BioID proximity proteome of the m6A demethylase ALKBH5 in human HEK293 T-REx Flp-In cells, compared with BirA* alone

ALKBH5 is a nuclear dioxygenase that removes N6-methyl groups from m6A in RNA. Human HEK293 T-REx Flp-In cells carrying a doxycycline-inducible BirA*-ALKBH5 fusion were induced and given biotin for 24 h. Proteins near the bait were biotinylated and captured on streptavidin beads. The comparison is with cells expressing unfused BirA*, which sits mostly in the cytoplasm.

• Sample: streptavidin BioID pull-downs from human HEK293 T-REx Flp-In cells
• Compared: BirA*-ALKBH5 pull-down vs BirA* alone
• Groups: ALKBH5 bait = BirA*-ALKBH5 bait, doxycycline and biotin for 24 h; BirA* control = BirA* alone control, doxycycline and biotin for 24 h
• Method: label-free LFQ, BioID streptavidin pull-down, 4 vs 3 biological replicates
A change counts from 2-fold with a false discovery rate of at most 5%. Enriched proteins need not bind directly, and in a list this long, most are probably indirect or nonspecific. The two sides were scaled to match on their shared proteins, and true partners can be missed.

Of 967 proteins compared, 111 were enriched.

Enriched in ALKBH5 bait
• ALKBH5 RNA demethylase ALKBH5 [2100-fold, 4/4 agree, q=3e-11]
• C19orf47 Uncharacterized protein C19orf47 [260-fold, 4/4 agree, q=5e-09]
• ALYREF THO complex subunit 4 [55-fold, 4/4 agree, q=3e-08]
• POLDIP3 Polymerase delta-interacting protein 3 [32-fold, 4/4 agree, q=5e-09]
• NCBP3 Nuclear cap-binding protein subunit 3 [32-fold, 4/4 agree, q=2e-07]
• API5 Apoptosis inhibitor 5 [18-fold, 4/4 agree, q=1e-06]
• CHTOP Chromatin target of PRMT1 protein [17-fold, 4/4 agree, q=2e-05]
• PNN Pinin [15-fold, 4/4 agree, q=8e-09]
• DDX39B Spliceosome RNA helicase DDX39B [12-fold, 4/4 agree, q=4e-07]
• EIF4A3 Eukaryotic initiation factor 4A-III [9-fold, 4/4 agree, q=0.0001]
• ZC3H14 Zinc finger CCCH domain-containing protein 14 [8.9-fold, 4/4 agree, q=3e-08]
• TXNL1 Thioredoxin-like protein 1 [8.9-fold, 4/4 agree, q=6e-06]
• SAP18 Histone deacetylase complex subunit SAP18 [8.2-fold, 4/4 agree, q=4e-08]
• NKTR NK-tumor recognition protein [7.7-fold, 4/4 agree, q=8e-05]
• RBM15 RNA-binding protein 15 [6-fold, 4/4 agree, q=0.0001]
• RNPS1 RNA-binding protein with serine-rich domain 1 [5.8-fold, 4/4 agree, q=1e-06]
• ERH Enhancer of rudimentary homolog [5.7-fold, 4/4 agree, q=0.001]
• PDS5B Sister chromatid cohesion protein PDS5 homolog B [5.6-fold, 4/4 agree, q=0.0001]
• SRRT Serrate RNA effector molecule homolog [5.5-fold, 4/4 agree, q=0.004]
• SARNP SAP domain-containing ribonucleoprotein [5.2-fold, 4/4 agree, q=2e-07]
• ACIN1 Apoptotic chromatin condensation inducer in the nucleus [5.2-fold, 4/4 agree, q=2e-07]
• ZC3H13 Zinc finger CCCH domain-containing protein 13 [4.9-fold, 4/4 agree, q=5e-06]
• RBM33 RNA-binding protein 33 [4.9-fold, 4/4 agree, q=7e-07]
• PPHLN1 Periphilin-1 [4.2-fold, 4/4 agree, q=0.0002]
• NKAPD1 Uncharacterized protein NKAPD1 [4.2-fold, 4/4 agree, q=5e-06]
• ZFC3H1 Zinc finger C3H1 domain-containing protein [4.1-fold, 4/4 agree, q=0.0002]
• BUD13 BUD13 homolog [4-fold, 4/4 agree, q=0.0008]
• SMCHD1 Structural maintenance of chromosomes flexible hinge domain-containing protein 1 [3.9-fold, 4/4 agree, q=0.003]
• NCOA5 Nuclear receptor coactivator 5 [3.9-fold, 4/4 agree, q=0.0007]
• AKAP17A A-kinase anchor protein 17A [3.4-fold, 4/4 agree, q=0.0001]
• RBM26 RNA-binding protein 26 [3.2-fold, 4/4 agree, q=7e-07]
• THRAP3 Thyroid hormone receptor-associated protein 3 [3.1-fold, 4/4 agree, q=5e-06]
• NOL8 Nucleolar protein 8 [3.1-fold, 4/4 agree, q=2e-05]
• SRRM1 Serine/arginine repetitive matrix protein 1 [3-fold, 4/4 agree, q=5e-05]
• RREB1 Ras-responsive element-binding protein 1 [3-fold, 4/4 agree, q=0.04]
• MFAP1 Microfibrillar-associated protein 1 [2.9-fold, 4/4 agree, q=2e-06]
• SLX9 Ribosome biogenesis protein SLX9 homolog [2.9-fold, 4/4 agree, q=0.001]
• SRSF7 Serine/arginine-rich splicing factor 7 [2.9-fold, 4/4 agree, q=0.0009]
• TAF1/TAF1L Transcription initiation factor TFIID subunit 1 [2.8-fold, 4/4 agree, q=0.0005]
• NFIA Nuclear factor 1 A-type [2.8-fold, 4/4 agree, q=2e-05]
• NPM1 Nucleophosmin [2.8-fold, 4/4 agree, q=2e-05]
• RBMX/RBMXL1 RNA-binding motif protein, X chromosome [2.6-fold, 4/4 agree, q=0.0001]
• THOC2 THO complex subunit 2 [2.6-fold, 4/4 agree, q=7e-06]
• CHD1 Chromodomain-helicase-DNA-binding protein 1 [2.6-fold, 4/4 agree, q=0.007]
• ELOA Elongin-A [2.5-fold, 4/4 agree, q=1e-05]
• BCLAF1 Bcl-2-associated transcription factor 1 [2.5-fold, 4/4 agree, q=8e-06]
• CAAP1 Caspase activity and apoptosis inhibitor 1 [2.4-fold, 4/4 agree, q=0.0003]
• ZC3H11A Zinc finger CCCH domain-containing protein 11A [2.4-fold, 4/4 agree, q=7e-06]
• DGCR8 Microprocessor complex subunit DGCR8 [2.4-fold, 4/4 agree, q=0.005]
• SRSF10 Serine/arginine-rich splicing factor 10 [2.4-fold, 4/4 agree, q=0.0007]
• AATF Protein AATF [2.3-fold, 4/4 agree, q=0.0007]
• EHMT1 Histone-lysine N-methyltransferase EHMT1 [2.3-fold, 4/4 agree, q=0.004]
• ZC3H18 Zinc finger CCCH domain-containing protein 18 [2.3-fold, 4/4 agree, q=4e-05]
• NOP14 Nucleolar protein 14 [2.3-fold, 4/4 agree, q=3e-05]
• NOLC1 Nucleolar and coiled-body phosphoprotein 1 [2.3-fold, 4/4 agree, q=7e-05]
• RBM27 RNA-binding protein 27 [2.2-fold, 4/4 agree, q=1e-05]
• C1orf52 UPF0690 protein C1orf52 [2.2-fold, 4/4 agree, q=0.0008]
• USP36 Ubiquitin carboxyl-terminal hydrolase 36 [2.2-fold, 4/4 agree, q=0.004]
• SETD2 Histone-lysine N-methyltransferase SETD2 [2.2-fold, 4/4 agree, q=4e-05]
• WDR33 pre-mRNA 3' end processing protein WDR33 [2.2-fold, 4/4 agree, q=0.003]
• KRI1 Protein KRI1 homolog [2.2-fold, 4/4 agree, q=0.004]
• NOC3L Nucleolar complex protein 3 homolog [2.1-fold, 4/4 agree, q=4e-05]
• RRP12 RRP12-like protein [2.1-fold, 4/4 agree, q=0.0001]
• PRP4K Serine/threonine-protein kinase PRP4 homolog [2.1-fold, 4/4 agree, q=5e-05]
• ZRANB2 Zinc finger Ran-binding domain-containing protein 2 [2.1-fold, 4/4 agree, q=0.003]
• TEX10 Testis-expressed protein 10 [2.1-fold, 4/4 agree, q=7e-05]
• SRSF6 Serine/arginine-rich splicing factor 6 [2.1-fold, 4/4 agree, q=0.0003]
• EBNA1BP2 Probable rRNA-processing protein EBP2 [2.1-fold, 4/4 agree, q=0.002]
• SCAF1 Splicing factor, arginine/serine-rich 19 [2.1-fold, 4/4 agree, q=2e-05]
• RP9 Retinitis pigmentosa 9 protein [2.1-fold, 4/4 agree, q=0.02]
• SRSF2 Serine/arginine-rich splicing factor 2 [2.1-fold, 4/4 agree, q=0.0006]
• DDX41 Probable ATP-dependent RNA helicase DDX41 [2.1-fold, 4/4 agree, q=0.0002]
• TASOR Protein TASOR [2-fold, 4/4 agree, q=0.0009]
• L3MBTL3 Lethal(3)malignant brain tumor-like protein 3 [2-fold, 4/4 agree, q=0.002]

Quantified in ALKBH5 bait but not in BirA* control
• RBM8A RNA-binding protein 8A [4/4 replicates]
• TATDN2 3'-5' RNA nuclease TATDN2 [4/4 replicates]
• ERICH1 Glutamate-rich protein 1 [4/4 replicates]
• NCOR2 Nuclear receptor corepressor 2 [4/4 replicates]
• KRR1 KRR1 small subunit processome component homolog [4/4 replicates]
• LAS1L Ribosomal biogenesis protein LAS1L [4/4 replicates]
• CTR9 RNA polymerase-associated protein CTR9 homolog [4/4 replicates]
• SF3A3 Splicing factor 3A subunit 3 [4/4 replicates]
• POLR1E DNA-directed RNA polymerase I subunit RPA49 [4/4 replicates]
• WRNIP1 ATPase WRNIP1 [4/4 replicates]
• RBM19 Probable RNA-binding protein 19 [4/4 replicates]
• ZEB2 Zinc finger E-box-binding homeobox 2 [4/4 replicates]
• NOL4 Nucleolar protein 4 [4/4 replicates]
• ZNF462 Zinc finger protein 462 [4/4 replicates]
• SIRT1 NAD-dependent protein deacetylase sirtuin-1 [4/4 replicates]
• TASOR2 Protein TASOR 2 [4/4 replicates]
• SRSF5 Serine/arginine-rich splicing factor 5 [4/4 replicates]
• RAVER1 Ribonucleoprotein PTB-binding 1 [4/4 replicates]
• EWSR1 RNA-binding protein EWS [4/4 replicates]
• MSL1 Male-specific lethal 1 homolog [4/4 replicates]
• NOL9 Polynucleotide 5'-hydroxyl-kinase NOL9 [4/4 replicates]
• SLBP Histone RNA hairpin-binding protein [4/4 replicates]
• KDM2A Lysine-specific demethylase 2A [4/4 replicates]
• MAK16 Protein MAK16 homolog [4/4 replicates]
• PTPN2 Tyrosine-protein phosphatase non-receptor type 2 [4/4 replicates]
• VIRMA Protein virilizer homolog [4/4 replicates]
• BEND3 BEN domain-containing protein 3 [4/4 replicates]
• RPN1 Dolichyl-diphosphooligosaccharide--protein glycosyltransferase subunit 1 [4/4 replicates]
• CMSS1 Protein CMSS1 [4/4 replicates]
• PRR12 Proline-rich protein 12 [4/4 replicates]
• BRF1 Transcription factor IIIB 90 kDa subunit [4/4 replicates]
• PHF14 PHD finger protein 14 [4/4 replicates]
• LUC7L Putative RNA-binding protein Luc7-like 1 [4/4 replicates]
• SLX4 Structure-specific endonuclease subunit SLX4 [4/4 replicates]
• IRF2BP1 Interferon regulatory factor 2-binding protein 1 [4/4 replicates]
• NXF1 Nuclear RNA export factor 1 [4/4 replicates]
• ZNF608 Zinc finger protein 608 [4/4 replicates]

The mRNA export factors ALYREF, CHTOP, DDX39B and SARNP are strongly enriched. So are the exon junction complex and its associated proteins EIF4A3, RBM8A, PNN, ACIN1, SAP18 and RNPS1, which places ALKBH5 near nascent mRNA processing and export. Because the control ligase is largely cytoplasmic, nuclear proteins in general tend to look enriched, and cytoplasmic ones depleted.